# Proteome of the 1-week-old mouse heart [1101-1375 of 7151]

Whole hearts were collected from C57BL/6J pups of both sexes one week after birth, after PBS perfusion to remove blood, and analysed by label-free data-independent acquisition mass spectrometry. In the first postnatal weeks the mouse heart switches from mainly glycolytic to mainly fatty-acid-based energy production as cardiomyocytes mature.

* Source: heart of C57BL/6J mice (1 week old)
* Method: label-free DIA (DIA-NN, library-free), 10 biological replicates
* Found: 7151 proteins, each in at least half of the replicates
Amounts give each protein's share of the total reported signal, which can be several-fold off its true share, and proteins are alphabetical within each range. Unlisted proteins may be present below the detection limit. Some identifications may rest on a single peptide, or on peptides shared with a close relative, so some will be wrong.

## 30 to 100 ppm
Gene name	Accession	Protein
Aars1	Q8BGQ7	Alanine--tRNA ligase, cytoplasmic
Abcb8	Q9CXJ4	Mitochondrial potassium channel ATP-binding subunit
Acad8	Q9D7B6	Isobutyryl-CoA dehydrogenase, mitochondrial
Acadsb	Q9DBL1	Short/branched chain specific acyl-CoA dehydrogenase, mitochondrial
Acot1	O55137	Acyl-coenzyme A thioesterase 1
Acyp1	P56376	Acylphosphatase-1
Add1	Q9QYC0	Alpha-adducin
Adprh	P54923	ADP-ribosylhydrolase ARH1
Adrm1	Q9JKV1	Proteasomal ubiquitin receptor ADRM1
Adsl	P54822	Adenylosuccinate lyase
Ahsa1	Q8BK64	Activator of 90 kDa heat shock protein ATPase homolog 1
Aimp1	P31230	Aminoacyl tRNA synthase complex-interacting multifunctional protein 1
Aldh4a1	Q8CHT0	Delta-1-pyrroline-5-carboxylate dehydrogenase, mitochondrial
Ank2	Q8C8R3	Ankyrin-2
Anxa7	Q07076	Annexin A7
Apex1	P28352	DNA repair nuclease/redox regulator APEX1
Api5	O35841	Apoptosis inhibitor 5
Apip	Q9WVQ5	Methylthioribulose-1-phosphate dehydratase
Arcn1	Q5XJY5	Coatomer subunit delta
Arpc1a	Q9R0Q6	Actin-related protein 2/3 complex subunit 1A
Arpc1b	Q9WV32	Actin-related protein 2/3 complex subunit 1B
Arpp19	P56212	cAMP-regulated phosphoprotein 19
As3mt	Q91WU5	Arsenite methyltransferase
Atic	Q9CWJ9	Bifunctional purine biosynthesis protein ATIC
Atp1b3	P97370	Sodium/potassium-transporting ATPase subunit beta-3
Atp6v1a	P50516	V-type proton ATPase catalytic subunit A
Atp6v1b2	P62814	V-type proton ATPase subunit B, brain isoform
Atrip	Q8BMG1	ATR-interacting protein
Bag2	Q91YN9	BAG family molecular chaperone regulator 2
Bag3	Q9JLV1	BAG family molecular chaperone regulator 3
Bbs1	Q3V3N7	BBSome complex member BBS1
Bckdha	P50136	2-oxoisovalerate dehydrogenase subunit alpha, mitochondrial
Bcl2l13	P59017	Bcl-2-like protein 13
Bphl	Q8R164	Serine hydrolase BPHL
Btf3	Q64152	Transcription factor BTF3
Bzw2	Q91VK1	eIF5-mimic protein 1
Ca2	P00920	Carbonic anhydrase 2
Cald1	E9QA15	Caldesmon 1
Cbr4	Q91VT4	3-oxoacyl-[acyl-carrier-protein] reductase
Ccdc141	E9Q8Q6	Coiled-coil domain-containing protein 141
Ccdc190	Q3URK1	Coiled-coil domain-containing protein 190
Cdc37	Q61081	Hsp90 co-chaperone Cdc37
Cenpt	Q3TJM4	Centromere protein T
Chmp4b	Q9D8B3	Charged multivesicular body protein 4b
Clpp	O88696	ATP-dependent Clp protease proteolytic subunit, mitochondrial
Clptm1	Q8VBZ3	Putative lipid scramblase CLPTM1
Cndp2	Q9D1A2	Cytosolic non-specific dipeptidase
Coa3	Q9D2R6	Cytochrome c oxidase assembly factor 3 homolog, mitochondrial
Copb1	Q9JIF7	Coatomer subunit beta
Copg1	Q9QZE5	Coatomer subunit gamma-1
Cops4	O88544	COP9 signalosome complex subunit 4
Cops6	O88545	COP9 signalosome complex subunit 6
Coq3	Q8BMS4	Ubiquinone biosynthesis O-methyltransferase, mitochondrial
Coq7	P97478	NADPH-dependent 3-demethoxyubiquinone 3-hydroxylase, mitochondrial
Coro1c	Q9WUM4	Coronin-1C
Cox7a2l	Q61387	Cytochrome c oxidase subunit 7A2-like, mitochondrial
Crk	Q64010	Adapter molecule crk
Crkl	P47941	Crk-like protein
Ctnnd1	P30999	Catenin delta-1
Cyb5a	P56395	Cytochrome b5
Cyfip1	Q7TMB8	Cytoplasmic FMR1-interacting protein 1
Dag1	Q62165	Dystroglycan 1
Dcakd	Q8BHC4	Dephospho-CoA kinase domain-containing protein
Ddx17	Q501J6	Probable ATP-dependent RNA helicase DDX17
Ddx6	P54823	Probable ATP-dependent RNA helicase DDX6
Dnaja3	Q99M87	DnaJ homolog subfamily A member 3, mitochondrial
Eif1	P48024	Eukaryotic translation initiation factor 1
Eif3d	O70194	Eukaryotic translation initiation factor 3 subunit D
Eif3f	Q9DCH4	Eukaryotic translation initiation factor 3 subunit F
Eif3g	Q9Z1D1	Eukaryotic translation initiation factor 3 subunit G
Eif3i	Q9QZD9	Eukaryotic translation initiation factor 3 subunit I
Eif3l	Q8QZY1	Eukaryotic translation initiation factor 3 subunit L
Eif4e	P63073	Eukaryotic translation initiation factor 4E
Eloc	P83940	Elongin-C
Eml2	Q7TNG5	Echinoderm microtubule-associated protein-like 2
Endog	O08600	Endonuclease G, mitochondrial
Epb41l2	O70318	Band 4.1-like protein 2
Etf1	Q8BWY3	Eukaryotic peptide chain release factor subunit 1
Ethe1	Q9DCM0	Persulfide dioxygenase ETHE1, mitochondrial
Fahd1	Q8R0F8	Oxaloacetate tautomerase FAHD1, mitochondrial
Fdx1	P46656	Adrenodoxin, mitochondrial
Fga	E9PV24	Fibrinogen alpha chain
Fkbp2	P45878	Peptidyl-prolyl cis-trans isomerase FKBP2
Flot1	O08917	Flotillin-1
Fundc2	Q9D6K8	FUN14 domain-containing protein 2
Galk1	Q9R0N0	Galactokinase
Gcdh	Q60759	Glutaryl-CoA dehydrogenase, mitochondrial
Ghitm	Q91VC9	Growth hormone-inducible transmembrane protein
Gimap4	Q99JY3	GTPase IMAP family member 4
Glg1	Q61543	Golgi apparatus protein 1
Glrx5	Q80Y14	Glutaredoxin-related protein 5, mitochondrial
Gmps	Q3THK7	GMP synthase [glutamine-hydrolyzing]
Gng12	Q9DAS9	Guanine nucleotide-binding protein G(I)/G(S)/G(O) subunit gamma-12
Gpd1	P13707	Glycerol-3-phosphate dehydrogenase [NAD(+)], cytoplasmic
Gps1	Q99LD4	COP9 signalosome complex subunit 1
Gria2	P23819	Glutamate receptor 2
Gstm5	P48774	Glutathione S-transferase Mu 5
Hagh	Q99KB8	Hydroxyacylglutathione hydrolase, mitochondrial
Hars1	Q61035	Histidine--tRNA ligase, cytoplasmic
Hmga1	P17095	High mobility group protein HMG-I/HMG-Y
Hmgcs1	Q8JZK9	Hydroxymethylglutaryl-CoA synthase, cytoplasmic
Hnrnpdl	Q9Z130	Heterogeneous nuclear ribonucleoprotein D-like
Hnrnph2	P70333	Heterogeneous nuclear ribonucleoprotein H2
Hpx	Q91X72	Hemopexin
Hras	Q61411	GTPase HRas
Hspa12b	Q9CZJ2	Heat shock 70 kDa protein 12B
Iars1	Q8BU30	Isoleucine--tRNA ligase, cytoplasmic
Ide	Q9JHR7	Insulin-degrading enzyme
Ilf2	Q9CXY6	Interleukin enhancer-binding factor 2
Ilf3	Q9Z1X4	Interleukin enhancer-binding factor 3
Impa2	Q91UZ5	Inositol monophosphatase 2
Itga5	P11688	Integrin alpha-5
Itga7	Q61738	Integrin alpha-7
Jpt1	P97825	Jupiter microtubule associated homolog 1
Kctd12	Q6WVG3	BTB/POZ domain-containing protein KCTD12
Kdm1a	Q6ZQ88	Lysine-specific histone demethylase 1A
Lamb2	Q61292	Laminin subunit beta-2
Lbr	Q3U9G9	Delta(14)-sterol reductase LBR
Llgl1	Q80Y17	Lethal(2) giant larvae protein homolog 1
Lmnb2	P21619	Lamin-B2
Lrrk2	Q5S006	Leucine-rich repeat serine/threonine-protein kinase 2
Lsm4	Q9QXA5	U6 snRNA-associated Sm-like protein LSm4
Lsm6	P62313	U6 snRNA-associated Sm-like protein LSm6
Magoh/Magohb	P61327	Protein mago nashi homolog
Map2k1	P31938	Dual specificity mitogen-activated protein kinase kinase 1
Mapre2	Q8R001	Microtubule-associated protein RP/EB family member 2
Marcksl1	P28667	MARCKS-related protein
Mat2b	Q99LB6	Methionine adenosyltransferase 2 subunit beta
Mbnl2	Q8C181	Muscleblind-like protein 2
Mgll	O35678	Monoglyceride lipase
Mob4	Q6PEB6	MOB-like protein phocein
Mrpl17	Q9D8P4	Large ribosomal subunit protein bL17m
Mrpl21	Q9D1N9	Large ribosomal subunit protein bL21m
Mrpl22	Q8BU88	Large ribosomal subunit protein uL22m
Mrpl38	Q8K2M0	Large ribosomal subunit protein mL38
Mrpl43	Q99N89	Large ribosomal subunit protein mL43
Mrpl47	Q8K2Y7	Large ribosomal subunit protein uL29m
Mrpl50	Q8VDT9	Large ribosomal subunit protein mL50
Mrps16	Q9CPX7	Small ribosomal subunit protein bS16m
Mrps22	Q9CXW2	Small ribosomal subunit protein mS22
Mrps27	Q8BK72	Small ribosomal subunit protein mS27
Mrps9	Q9D7N3	Small ribosomal subunit protein uS9m
Msra	Q9D6Y7	Mitochondrial peptide methionine sulfoxide reductase
Msrb3	Q8BU85	Methionine-R-sulfoxide reductase B3, mitochondrial
Mtfp1	Q9CRB8	Mitochondrial fission process protein 1
Mthfd1	Q922D8	C-1-tetrahydrofolate synthase, cytoplasmic
Myh7b	A2AQP0	Myosin-7B
Myo18a	Q9JMH9	Unconventional myosin-XVIIIa
Myof	Q69ZN7	Myoferlin
Nars1	Q8BP47	Asparagine--tRNA ligase, cytoplasmic
Nasp	Q99MD9	Nuclear autoantigenic sperm protein
Npc2	Q9Z0J0	NPC intracellular cholesterol transporter 2
Npepps	Q11011	Puromycin-sensitive aminopeptidase
Nsfl1c	Q9CZ44	NSFL1 cofactor p47
Nt5c3a	Q9D020	Cytosolic 5'-nucleotidase 3A
Nudc	O35685	Nuclear migration protein nudC
Nudt21	Q9CQF3	Cleavage and polyadenylation specificity factor subunit 5
Nup85	Q8R480	Nuclear pore complex protein Nup85
Ogdhl	E9Q7L0	Oxoglutarate dehydrogenase (succinyl-transferring)
Or9g19	Q7TR96	Olfactory receptor 9G19
Oxa1l	Q8BGA9	Mitochondrial inner membrane protein OXA1L
Oxsr1	Q6P9R2	Serine/threonine-protein kinase OSR1
Paip1	Q8VE62	Polyadenylate-binding protein-interacting protein 1
Pakap	O54931	PALM2-AKAP2 fusion protein
Pals2	Q9JLB0	Protein PALS2
Pccb	Q99MN9	Propionyl-CoA carboxylase beta chain, mitochondrial
Pcmt1	P23506	Protein-L-isoaspartate(D-aspartate) O-methyltransferase
Pdcd5	P56812	Programmed cell death protein 5
Pdcd6ip	Q9WU78	Programmed cell death 6-interacting protein
Pdia4	P08003	Protein disulfide-isomerase A4
Pdlim3	O70209	PDZ and LIM domain protein 3
Pdlim7	Q3TJD7	PDZ and LIM domain protein 7
Pfdn5	Q9WU28	Prefoldin subunit 5
Pgm5	Q8BZF8	Phosphoglucomutase-like protein 5
Pgp	Q8CHP8	Glycerol-3-phosphate phosphatase
Picalm	Q7M6Y3	Phosphatidylinositol-binding clathrin assembly protein
Pitpna	P53810	Phosphatidylinositol transfer protein alpha isoform
Pls3	Q99K51	Plastin-3
Pmpca	Q9DC61	Mitochondrial-processing peptidase subunit alpha
Ppa2	Q91VM9	Inorganic pyrophosphatase 2, mitochondrial
Ppid	Q9CR16	Peptidyl-prolyl cis-trans isomerase D
Ppil1	Q9D0W5	Peptidyl-prolyl cis-trans isomerase-like 1
Ppp3ca	P63328	Protein phosphatase 3 catalytic subunit alpha
Prkcsh	O08795	Glucosidase 2 subunit beta
Prps2	Q9CS42	Ribose-phosphate pyrophosphokinase 2
Psme2	P97372	Proteasome activator complex subunit 2
Ptcd3	Q14C51	Small ribosomal subunit protein mS39
Ptpa	P58389	Serine/threonine-protein phosphatase 2A activator
Purb	O35295	Transcriptional regulator protein Pur-beta
Pycr3	Q9DCC4	Pyrroline-5-carboxylate reductase 3
Pzp	Q61838	Pregnancy zone protein
Qars1	Q8BML9	Glutamine--tRNA ligase
Rab1b	Q9D1G1	Ras-related protein Rab-1B
Rab5a	Q9CQD1	Ras-related protein Rab-5A
Rab8a	P55258	Ras-related protein Rab-8A
Rars1	Q9D0I9	Arginine--tRNA ligase, cytoplasmic
Rbm38	Q62176	RNA-binding protein 38
Rbm8a	Q9CWZ3	RNA-binding protein 8A
Rbmxl1	Q91VM5	RNA binding motif protein, X-linked-like-1
Rbpms	Q9WVB0	RNA-binding protein with multiple splicing
Rbx1	P62878	E3 ubiquitin-protein ligase RBX1
Rdh5	O55240	Retinol dehydrogenase 5
Rdx	P26043	Radixin
Rhoc	Q62159	Rho-related GTP-binding protein RhoC
Rnps1	Q99M28	RNA-binding protein with serine-rich domain 1
Rplp1	P47955	Large ribosomal subunit protein P1
Rps6ka3	P18654	Ribosomal protein S6 kinase alpha-3
RTRAF	Q9CQE8	RNA transcription, translation and transport factor protein
S100a10	P08207	Protein S100-A10
Sacm1l	Q9EP69	Phosphatidylinositol-3-phosphatase SAC1
Sap18	O55128	Histone deacetylase complex subunit SAP18
Sarnp	Q9D1J3	SAP domain-containing ribonucleoprotein
Sars1	P26638	Serine--tRNA ligase, cytoplasmic
Sec22b	O08547	Vesicle-trafficking protein SEC22b
Sec61a1	P61620	Protein transport protein Sec61 subunit alpha isoform 1
Sec61b	Q9CQS8	Protein transport protein Sec61 subunit beta
Septin9	Q80UG5	Septin-9
Serpinc1	P32261	Antithrombin-III
Sf3b1	Q99NB9	Splicing factor 3B subunit 1
Sf3b3	Q921M3	Splicing factor 3B subunit 3
Sgca	P82350	Alpha-sarcoglycan
Sh3bgr	Q9WUZ7	SH3 domain-binding glutamic acid-rich protein
Sh3bgrl3	Q91VW3	SH3 domain-binding glutamic acid-rich-like protein 3
Slc12a7	Q9WVL3	Solute carrier family 12 member 7
Slc44a3	Q921V7	Choline transporter-like protein 3
Slfn5	Q8CBA2	Schlafen family member 5
Slirp	Q9D8T7	SRA stem-loop-interacting RNA-binding protein, mitochondrial
Slk	O54988	STE20-like serine/threonine-protein kinase
Smc2	Q8CG48	Structural maintenance of chromosomes protein 2
Smim20	D3Z7Q2	Small integral membrane protein 20
Snrpa	Q62189	U1 small nuclear ribonucleoprotein A
Snrpd1	P62315	Small nuclear ribonucleoprotein Sm D1
Snx12	O70493	Sorting nexin-12
Snx25	Q3ZT31	Sorting nexin-25
Sparc	P07214	SPARC
Spryd4	Q91WK1	SPRY domain-containing protein 4
Sptb	P15508	Spectrin beta chain, erythrocytic
Srsf5	O35326	Serine/arginine-rich splicing factor 5
Ssb	P32067	Lupus La protein homolog
Ssr4	Q62186	Translocon-associated protein subunit delta
Strap	Q9Z1Z2	Serine-threonine kinase receptor-associated protein
Stt3a	P46978	Dolichyl-diphosphooligosaccharide--protein glycosyltransferase subunit STT3A
Supt6h	Q62383	Transcription elongation factor SPT6
Sypl1	O09117	Synaptophysin-like protein 1
Tbc1d15	Q9CXF4	TBC1 domain family member 15
Tbc1d8b	A3KGB4	TBC1 domain family member 8B
Tfam	P40630	Transcription factor A, mitochondrial
Thrap3	Q569Z6	Thyroid hormone receptor-associated protein 3
Timm50	Q9D880	Mitochondrial import inner membrane translocase subunit TIM50
Tma7	Q8K003	Translation machinery-associated protein 7
Tmed2	Q9R0Q3	Transmembrane emp24 domain-containing protein 2
Tomm5	B1AXP6	Mitochondrial import receptor subunit TOM5 homolog
Tomm7	Q9D173	Mitochondrial import receptor subunit TOM7 homolog
Top1	Q04750	DNA topoisomerase 1
Tpp2	Q64514	Tripeptidyl-peptidase 2
Txndc17	Q9CQM5	Thioredoxin domain-containing protein 17
Txndc5	Q91W90	Thioredoxin domain-containing protein 5
U2af1	Q9D883	Splicing factor U2AF 35 kDa subunit
U2af2	P26369	Splicing factor U2AF 65 kDa subunit
U2surp	Q6NV83	U2 snRNP-associated SURP motif-containing protein
Ube2k	P61087	Ubiquitin-conjugating enzyme E2 K
Ube3a	O08759	Ubiquitin-protein ligase E3A
Ubl5	Q9EPV8	Ubiquitin-like protein 5
Ubr5	Q80TP3	E3 ubiquitin-protein ligase UBR5
Uchl3	Q9JKB1	Ubiquitin carboxyl-terminal hydrolase isozyme L3
Upp1	P52624	Uridine phosphorylase 1
Usp14	Q9JMA1	Ubiquitin carboxyl-terminal hydrolase 14
Usp21	Q9QZL6	Ubiquitin carboxyl-terminal hydrolase 21
Usp9y	F8VPU6	Ubiquitin carboxyl-terminal hydrolase 9Y
Vmn1r227	A0A3B2W3R4	Vomeronasal type-1 receptor
Vwa5a	Q99KC8	von Willebrand factor A domain-containing protein 5A
Wars1	P32921	Tryptophan--tRNA ligase, cytoplasmic
Xpo1	Q6P5F9	Exportin-1
Zwint	Q9CQU5	Outer kinetochore KNL1 complex subunit ZWINT
Zyx	Q62523	Zyxin